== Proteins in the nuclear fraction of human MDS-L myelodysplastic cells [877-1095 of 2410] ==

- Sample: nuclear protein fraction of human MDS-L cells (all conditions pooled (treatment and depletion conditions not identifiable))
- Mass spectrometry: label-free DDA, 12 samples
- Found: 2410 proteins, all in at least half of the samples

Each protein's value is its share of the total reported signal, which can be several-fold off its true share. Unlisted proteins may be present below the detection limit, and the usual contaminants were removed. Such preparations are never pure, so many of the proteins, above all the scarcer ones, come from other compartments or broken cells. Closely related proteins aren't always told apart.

- ATP1B3, Sodium/potassium-transporting ATPase subunit beta-3 [0.021%, known location: apical cell membrane and basolateral cell membrane]
- EXOSC6, Exosome complex component MTR3 [0.021%, known location: cytoplasm and nucleus]
- CSTF2, Cleavage stimulation factor subunit 2 [0.021%, known location: nucleus]
- ARHGEF7, Rho guanine nucleotide exchange factor 7 [0.021%, known location: cell junction and focal adhesion]
- NDUFA10, NADH dehydrogenase [ubiquinone] 1 alpha subcomplex subunit 10, mitochondrial [0.021%, known location: mitochondrion]
- COPS8, COP9 signalosome complex subunit 8 [0.021%, known location: cytoplasm and nucleus]
- PLCG2, 1-phosphatidylinositol 4,5-bisphosphate phosphodiesterase gamma-2 [0.021%, known location: membrane raft]
- PDLIM5, PDZ and LIM domain protein 5 [0.021%, known location: postsynaptic density and presynapse]
- APOBR, Apolipoprotein B receptor [0.021%, known location: cell membrane]
- HEBP2, Heme-binding protein 2 [0.021%, known location: cytoplasm and mitochondrion]
- MLEC, Malectin [0.021%, known location: endoplasmic reticulum]
- PITRM1, Presequence protease, mitochondrial [0.021%, known location: mitochondrion]
- RASAL3, RAS protein activator like-3 [0.021%, known location: cytoplasm and cell cortex]
- RAB3GAP1, Rab3 GTPase-activating protein catalytic subunit [0.021%, known location: cytoplasm and endoplasmic reticulum]
- ARPC5L, Actin-related protein 2/3 complex subunit 5-like protein [0.021%, known location: cytoplasm and cytoskeleton]
- PRRC2A, Protein PRRC2A [0.021%, known location: cytoplasm and nucleus]
- NUDC, Nuclear migration protein nudC [0.021%, known location: cytoplasm and cytoskeleton]
- ATP5F1D, ATP synthase F(1) complex subunit delta, mitochondrial [0.021%, known location: mitochondrion]
- RPS15, Small ribosomal subunit protein uS19 [0.021%, known location: cytoplasm]
- PUS7, Pseudouridylate synthase 7 homolog [0.021%, known location: nucleus]
- YY2/YY1, Transcription factor YY2 [0.021%, known location: nucleus]
- GRWD1, Glutamate-rich WD repeat-containing protein 1 [0.021%, known location: nucleus and nucleolus]
- PSMA7/PSMA8, Proteasome subunit alpha type-7 [0.021%, known location: cytoplasm and nucleus]
- CHMP5, Charged multivesicular body protein 5 [0.021%, known location: cytoplasm and cytosol]
- BAX, Apoptosis regulator BAX [0.021%, known location: mitochondrion and cytoplasm]
- C8orf82, UPF0598 protein C8orf82 [0.021%]
- ARHGEF2, Rho guanine nucleotide exchange factor 2 [0.021%, known location: cytoplasm and cytoskeleton]
- HMGN1, Non-histone chromosomal protein HMG-14 [0.021%, known location: nucleus and cytoplasm]
- SCAMP1, Secretory carrier-associated membrane protein 1 [0.021%, known location: Golgi and recycling endosome membrane]
- COPG1, Coatomer subunit gamma-1 [0.021%, known location: cytoplasm and Golgi]
- SIGLEC12, Sialic acid-binding Ig-like lectin 12 [0.021%, known location: membrane]
- ELP1, Elongator complex protein 1 [0.021%, known location: cytoplasm and nucleus]
- UFM1, Ubiquitin-fold modifier 1 [0.021%, known location: nucleus and cytoplasm]
- SLC2A1, Solute carrier family 2, facilitated glucose transporter member 1 [0.02%, known location: cell membrane and melanosome]
- CPNE3, Copine-3 [0.02%, known location: nucleus and cytoplasm]
- SEC63, Translocation protein SEC63 homolog [0.02%, known location: endoplasmic reticulum]
- SCAMP3, Secretory carrier-associated membrane protein 3 [0.02%, known location: membrane]
- GCDH, Glutaryl-CoA dehydrogenase, mitochondrial [0.02%, known location: mitochondrion]
- PDCD4, Programmed cell death protein 4 [0.02%, known location: nucleus and cytoplasm]
- MAP4, Microtubule-associated protein 4 [0.02%, known location: cytoplasm and cytoskeleton]
- EEF1E1, Eukaryotic translation elongation factor 1 epsilon-1 [0.02%, known location: cytoplasm and cytosol]
- CDC42, Cell division control protein 42 homolog [0.02%, known location: cell membrane and cytoplasm]
- ACACA, Acetyl-CoA carboxylase 1 [0.02%, known location: cytoplasm and cytosol]
- TBC1D4, TBC1 domain family member 4 [0.02%, known location: cytoplasm]
- SEC22B, Vesicle-trafficking protein SEC22b [0.02%, known location: endoplasmic reticulum and Golgi]
- CD44, CD44 antigen [0.02%, known location: cell membrane and cell projection]
- VPS13C, Intermembrane lipid transfer protein VPS13C [0.02%, known location: mitochondrion and lipid droplet]
- IDH3G, Isocitrate dehydrogenase [NAD] subunit gamma, mitochondrial [0.02%, known location: mitochondrion]
- ARFIP1, Arfaptin-1 [0.02%, known location: Golgi]
- RBM26, RNA-binding protein 26 [0.02%]
- DBN1, Drebrin [0.02%, known location: cytoplasm and cell projection]
- CLPTM1, Putative lipid scramblase CLPTM1 [0.02%, known location: membrane]
- DKC1, H/ACA ribonucleoprotein complex subunit DKC1 [0.02%, known location: nucleus and nucleolus]
- GALK1, Galactokinase [0.02%]
- SEC61A1, Protein transport protein Sec61 subunit alpha isoform 1 [0.02%, known location: endoplasmic reticulum]
- FXR1, RNA-binding protein FXR1 [0.02%, known location: cytoplasm and cytoplasmic ribonucleoprotein granule]
- RANBP2, E3 SUMO-protein ligase RanBP2 [0.02%, known location: nucleus and nuclear pore complex]
- NUP88, Nuclear pore complex protein Nup88 [0.02%, known location: nucleus and nuclear pore complex]
- TOE1, Target of EGR1 protein 1 [0.02%, known location: nucleus and nucleolus]
- ATP6V1F, V-type proton ATPase subunit F [0.02%, known location: cytoplasmic vesicle and secretory vesicle]
- DDX42, ATP-dependent RNA helicase DDX42 [0.02%, known location: cytoplasm and nucleus]
- H1-4, Histone H1.4 [0.02%, known location: nucleus and chromosome]
- CPSF2, Cleavage and polyadenylation specificity factor subunit 2 [0.02%, known location: nucleus]
- MAP3K7, Mitogen-activated protein kinase kinase kinase 7 [0.02%, known location: cytoplasm and cell membrane]
- ARPC5, Actin-related protein 2/3 complex subunit 5 [0.02%, known location: cytoplasm and cytoskeleton]
- SNX3, Sorting nexin-3 [0.02%, known location: early endosome and cytoplasmic vesicle]
- HNRNPAB, Heterogeneous nuclear ribonucleoprotein A/B [0.02%, known location: nucleus and cytoplasm]
- PRKCSH, Glucosidase 2 subunit beta [0.02%, known location: endoplasmic reticulum]
- UTP15, U3 small nucleolar RNA-associated protein 15 homolog [0.02%, known location: nucleus and nucleolus]
- HNRNPLL, Heterogeneous nuclear ribonucleoprotein L-like [0.019%]
- GLS, Glutaminase kidney isoform, mitochondrial [0.019%, known location: mitochondrion and cytoplasm]
- POLE3, DNA polymerase epsilon subunit 3 [0.019%, known location: nucleus]
- NONO, Non-POU domain-containing octamer-binding protein [0.019%, known location: nucleus and nucleolus]
- MAPRE2, Microtubule-associated protein RP/EB family member 2 [0.019%, known location: cytoplasm and cytoskeleton]
- CNPY2, Protein canopy homolog 2 [0.019%, known location: endoplasmic reticulum]
- ARFGAP2, ADP-ribosylation factor GTPase-activating protein 2 [0.019%, known location: cytoplasm and Golgi]
- ALDH5A1, Succinate-semialdehyde dehydrogenase, mitochondrial [0.019%, known location: mitochondrion]
- EIF4G2, Eukaryotic translation initiation factor 4 gamma 2 [0.019%]
- TRNT1, CCA tRNA nucleotidyltransferase 1, mitochondrial [0.019%, known location: mitochondrion and cytoplasm]
- SDCBP, Syntenin-1 [0.019%, known location: cell junction and focal adhesion]
- OSTF1, Osteoclast-stimulating factor 1 [0.019%, known location: cytoplasm]
- AP1B1, AP-1 complex subunit beta-1 [0.019%, known location: Golgi and cytoplasmic vesicle]
- AARS1, Alanine--tRNA ligase, cytoplasmic [0.019%, known location: cytoplasm and nucleus]
- GLRX3, Glutaredoxin-3 [0.019%, known location: cytoplasm and cytosol]
- BCCIP, BRCA2 and CDKN1A-interacting protein [0.019%, known location: nucleus and cytoplasm]
- EMG1, Ribosomal RNA small subunit methyltransferase NEP1 [0.019%, known location: nucleus and nucleolus]
- RPL9, Large ribosomal subunit protein uL6 [0.019%, known location: cytoplasm]
- LAMTOR3, Ragulator complex protein LAMTOR3 [0.019%, known location: late endosome membrane]
- CAPZA2, F-actin-capping protein subunit alpha-2 [0.019%]
- CNBP, CCHC-type zinc finger nucleic acid binding protein [0.019%, known location: nucleus and cytoplasm]
- PGM2, Phosphopentomutase [0.019%, known location: cytoplasm and cytosol]
- STAU1, Double-stranded RNA-binding protein Staufen homolog 1 [0.019%, known location: cytoplasm and rough endoplasmic reticulum]
- DNAJC5, DnaJ homolog subfamily C member 5 [0.019%, known location: cytoplasm and cytosol]
- G6PD, Glucose-6-phosphate 1-dehydrogenase [0.019%, known location: cytoplasm and cytosol]
- SMU1, WD40 repeat-containing protein SMU1 [0.019%, known location: cytoplasm and nucleus]
- PRDX6, Peroxiredoxin-6 [0.019%, known location: cytoplasm and lysosome]
- CCT4, T-complex protein 1 subunit delta [0.019%, known location: cytoplasm and melanosome]
- NAMPT, Nicotinamide phosphoribosyltransferase [0.019%, known location: nucleus and cytoplasm]
- YTHDC1, YTH domain-containing protein 1 [0.019%, known location: nucleus]
- LONP1, Lon protease homolog, mitochondrial [0.019%, known location: mitochondrion]
- NUP153, Nuclear pore complex protein Nup153 [0.019%, known location: nucleus and nuclear pore complex]
- LSM2, U6 snRNA-associated Sm-like protein LSm2 [0.019%, known location: nucleus]
- TTLL12, Tubulin--tyrosine ligase-like protein 12 [0.019%, known location: cytoplasm and midbody]
- PSMC5, 26S proteasome regulatory subunit 8 [0.019%, known location: cytoplasm and nucleus]
- CNN2, Calponin-2 [0.019%]
- CAPRIN1, Caprin-1 [0.018%, known location: cytoplasm and cytoplasmic ribonucleoprotein granule]
- GNA13, Guanine nucleotide-binding protein subunit alpha-13 [0.018%, known location: cell membrane and melanosome]
- CORO7, Coronin-7 [0.018%, known location: Golgi and cytoplasmic vesicle]
- AP2A1, AP-2 complex subunit alpha-1 [0.018%, known location: cell membrane and membrane]
- OPA1, Dynamin-like GTPase OPA1, mitochondrial [0.018%, known location: mitochondrion]
- CCT7, T-complex protein 1 subunit eta [0.018%, known location: cytoplasm]
- ABCE1, ATP-binding cassette sub-family E member 1 [0.018%, known location: cytoplasm and mitochondrion]
- SEC23IP, SEC23-interacting protein [0.018%, known location: cytoplasmic vesicle and copii-coated vesicle membrane]
- RNF126, E3 ubiquitin-protein ligase RNF126 [0.018%, known location: cytoplasm and nucleus]
- LSS, Lanosterol synthase [0.018%, known location: endoplasmic reticulum]
- ALDH6A1, Methylmalonate-semialdehyde/malonate-semialdehyde dehydrogenase [acylating], mitochondrial [0.018%, known location: mitochondrion]
- NOP14, Nucleolar protein 14 [0.018%, known location: nucleus and nucleolus]
- PPP4R2, Serine/threonine-protein phosphatase 4 regulatory subunit 2 [0.018%, known location: cytoplasm and cytoskeleton]
- PAG1, Phosphoprotein associated with glycosphingolipid-enriched microdomains 1 [0.018%, known location: cell membrane]
- TM9SF2, Transmembrane 9 superfamily member 2 [0.018%, known location: endosome membrane and Golgi]
- ALDH9A1, 4-trimethylaminobutyraldehyde dehydrogenase [0.018%, known location: cytoplasm and cytosol]
- CHLSN, Protein cholesin [0.018%, known location: secreted]
- TPD52, Tumor protein D52 [0.018%]
- CYC1, Cytochrome c1, heme protein, mitochondrial [0.018%, known location: mitochondrion]
- HSPE1, 10 kDa heat shock protein, mitochondrial [0.018%, known location: mitochondrion]
- HACD3, Very-long-chain (3R)-3-hydroxyacyl-CoA dehydratase 3 [0.018%, known location: endoplasmic reticulum]
- SLC2A3, Solute carrier family 2, facilitated glucose transporter member 3 [0.018%, known location: cell membrane and perikaryon]
- HBS1L, HBS1-like protein [0.018%, known location: cytoplasm]
- TRIR, Telomerase RNA component interacting RNase [0.018%]
- RRP9, U3 small nucleolar RNA-interacting protein 2 [0.018%, known location: nucleus and nucleolus]
- KPNA2, Importin subunit alpha-1 [0.018%, known location: cytoplasm and nucleus]
- CCAR1, Cell division cycle and apoptosis regulator protein 1 [0.018%, known location: cytoplasm and perinuclear region]
- IL16, Pro-interleukin-16 [0.018%, known location: secreted and cytoplasm]
- PDHA1, Pyruvate dehydrogenase E1 component subunit alpha, somatic form, mitochondrial [0.018%, known location: mitochondrion]
- EHD1, EH domain-containing protein 1 [0.018%, known location: recycling endosome membrane and early endosome membrane]
- SRSF10, Serine/arginine-rich splicing factor 10 [0.018%, known location: nucleus and cytoplasm]
- ASCC3, Activating signal cointegrator 1 complex subunit 3 [0.018%, known location: nucleus and cytoplasm]
- ACTR1A, Alpha-centractin [0.018%, known location: cytoplasm and cytoskeleton]
- LTA4H, Leukotriene A-4 hydrolase [0.018%, known location: cytoplasm]
- MRE11, Double-strand break repair protein MRE11 [0.018%, known location: nucleus and chromosome]
- ISOC2, Isochorismatase domain-containing protein 2 [0.018%, known location: cytoplasm and nucleus]
- HDAC2, Histone deacetylase 2 [0.018%, known location: nucleus and cytoplasm]
- SON, Protein SON [0.018%, known location: nucleus]
- ACSS1, Acetyl-coenzyme A synthetase 2-like, mitochondrial [0.018%, known location: mitochondrion]
- ITPR1, Inositol 1,4,5-trisphosphate-gated calcium channel ITPR1 [0.018%, known location: endoplasmic reticulum and cytoplasmic vesicle]
- SRP72, Signal recognition particle subunit SRP72 [0.018%, known location: cytoplasm and endoplasmic reticulum]
- NUP133, Nuclear pore complex protein Nup133 [0.018%, known location: nucleus and nuclear pore complex]
- SNRNP70, U1 small nuclear ribonucleoprotein 70 kDa [0.018%, known location: nucleus and nucleoplasm]
- LETM1, Mitochondrial proton/calcium exchanger protein [0.018%, known location: mitochondrion]
- RBBP6, E3 ubiquitin-protein ligase RBBP6 [0.017%, known location: nucleus and nucleolus]
- ZFR, Zinc finger RNA-binding protein [0.017%, known location: nucleus and cytoplasm]
- PTRH2, Peptidyl-tRNA hydrolase 2, mitochondrial [0.017%, known location: mitochondrion]
- NUP93, Nuclear pore complex protein Nup93 [0.017%, known location: nucleus and nuclear pore complex]
- UBE2N/UBE2NL, Ubiquitin-conjugating enzyme E2 N [0.017%, known location: nucleus and cytoplasm]
- DCPS, m7GpppX diphosphatase [0.017%, known location: cytoplasm and nucleus]
- ZNF512, Zinc finger protein 512 [0.017%, known location: nucleus]
- PTBP3, Polypyrimidine tract-binding protein 3 [0.017%]
- DOCK8, Dedicator of cytokinesis protein 8 [0.017%, known location: cytoplasm and cell membrane]
- PPM1A, Protein phosphatase 1A [0.017%, known location: nucleus and cytoplasm]
- BTF3, Transcription factor BTF3 [0.017%, known location: cytoplasm and nucleus]
- PCNA, Proliferating cell nuclear antigen [0.017%, known location: nucleus]
- ATG3, Ubiquitin-like-conjugating enzyme ATG3 [0.017%, known location: cytoplasm]
- PPP5C, Serine/threonine-protein phosphatase 5 [0.017%, known location: nucleus and cytoplasm]
- POLR2J, DNA-directed RNA polymerase II subunit RPB11-a [0.017%, known location: nucleus]
- NDUFA5, NADH dehydrogenase [ubiquinone] 1 alpha subcomplex subunit 5 [0.017%, known location: mitochondrion]
- PEPD, Xaa-Pro dipeptidase [0.017%]
- APEH, Acylamino-acid-releasing enzyme [0.017%, known location: cytoplasm]
- NUP107, Nuclear pore complex protein Nup107 [0.017%, known location: nucleus and nuclear pore complex]
- PDCD6IP, Programmed cell death 6-interacting protein [0.017%, known location: cytoplasm and cytosol]
- IDI1, Isopentenyl-diphosphate Delta-isomerase 1 [0.017%, known location: peroxisome]
- BYSL, Bystin [0.017%, known location: cytoplasm and nucleus]
- PRPF4, U4/U6 small nuclear ribonucleoprotein Prp4 [0.017%, known location: nucleus]
- WDR5, WD repeat-containing protein 5 [0.017%, known location: nucleus]
- TFG, Protein TFG [0.017%, known location: endoplasmic reticulum]
- PDZD8, PDZ domain-containing protein 8 [0.017%, known location: endoplasmic reticulum]
- VCPIP1, Deubiquitinating protein VCPIP1 [0.017%, known location: nucleus and cytoplasm]
- KLC1, Kinesin light chain 1 [0.017%, known location: cell projection and growth cone]
- MRPS31, Small ribosomal subunit protein mS31 [0.017%, known location: mitochondrion]
- RPL23A, Large ribosomal subunit protein uL23 [0.017%, known location: cytoplasm and nucleus]
- PWP2, Periodic tryptophan protein 2 homolog [0.017%, known location: nucleus and nucleolus]
- CD40, Tumor necrosis factor receptor superfamily member 5 [0.017%, known location: cell membrane and secreted]
- SNRPD2, Small nuclear ribonucleoprotein Sm D2 [0.017%, known location: cytoplasm and cytosol]
- ERP44, Endoplasmic reticulum resident protein 44 [0.017%, known location: endoplasmic reticulum]
- SMARCA5, SWI/SNF-related matrix-associated actin-dependent regulator of chromatin subfamily A member 5 [0.017%, known location: nucleus and chromosome]
- CTSB, Cathepsin B [0.017%, known location: lysosome and melanosome]
- ADAR, Double-stranded RNA-specific adenosine deaminase [0.017%, known location: cytoplasm and nucleus]
- PAPSS1, Bifunctional 3'-phosphoadenosine 5'-phosphosulfate synthase 1 [0.017%]
- CDK5RAP3, CDK5 regulatory subunit-associated protein 3 [0.017%, known location: endoplasmic reticulum and cytoplasm]
- NIFK, MKI67 FHA domain-interacting nucleolar phosphoprotein [0.017%, known location: nucleus and nucleolus]
- SH3GL1, Endophilin-A2 [0.016%, known location: cytoplasm and early endosome membrane]
- DIAPH1, Protein diaphanous homolog 1 [0.016%, known location: cell membrane and cell projection]
- SPART, Spartin [0.016%, known location: cytoplasm and midbody]
- COMMD9, COMM domain-containing protein 9 [0.016%, known location: nucleus and cytoplasmic vesicle]
- CRYZ, Quinone oxidoreductase [0.016%, known location: cytoplasm]
- NEDD8, Ubiquitin-like protein NEDD8 [0.016%, known location: nucleus]
- LIMA1, LIM domain and actin-binding protein 1 [0.016%, known location: cytoplasm and cell junction]
- SMARCC1, SWI/SNF complex subunit SMARCC1 [0.016%, known location: nucleus and cytoplasm]
- GGH, Gamma-glutamyl hydrolase [0.016%, known location: secreted and extracellular space]
- MFAP1, Microfibrillar-associated protein 1 [0.016%, known location: nucleus]
- PSMD8, 26S proteasome non-ATPase regulatory subunit 8 [0.016%]
- AKR7A2, Aflatoxin B1 aldehyde reductase member 2 [0.016%, known location: mitochondrion and Golgi]
- NAT10, RNA cytidine acetyltransferase [0.016%, known location: nucleus and nucleolus]
- SAMM50, Sorting and assembly machinery component 50 homolog [0.016%, known location: mitochondrion and cytoplasm]
- BCAS2, Pre-mRNA-splicing factor SPF27 [0.016%, known location: nucleus and nucleolus]
- MYBBP1A, Myb-binding protein 1A [0.016%, known location: cytoplasm and nucleus]
- ARID1A, AT-rich interactive domain-containing protein 1A [0.016%, known location: nucleus]
- PRRC2C, Protein PRRC2C [0.016%, known location: cytoplasm and stress granule]
- ITGB2, Integrin beta-2 [0.016%, known location: cell membrane and membrane raft]
- THOC5, THO complex subunit 5 [0.016%, known location: nucleus and cytoplasm]
- KDM1A, Lysine-specific histone demethylase 1A [0.016%, known location: nucleus and chromosome]
- UGP2, UTP--glucose-1-phosphate uridylyltransferase [0.016%, known location: cytoplasm]
- ATL3, Atlastin-3 [0.016%, known location: endoplasmic reticulum]
- RBM39, RNA-binding protein 39 [0.016%, known location: nucleus]
- ACO1, Cytoplasmic aconitate hydratase [0.016%, known location: cytoplasm and cytosol]
- EIF4A3, Eukaryotic initiation factor 4A-III [0.016%, known location: nucleus and cytoplasm]
- XPNPEP1, Xaa-Pro aminopeptidase 1 [0.016%, known location: cytoplasm and cytosol]
- DBNL, Drebrin-like protein [0.016%, known location: cytoplasm and cytoskeleton]
- PIP4K2A/PIP4K2B, Phosphatidylinositol 5-phosphate 4-kinase type-2 alpha [0.016%, known location: cell membrane and nucleus]
- BAIAP2, BAR/IMD domain-containing adapter protein 2 [0.016%, known location: cytoplasm and membrane]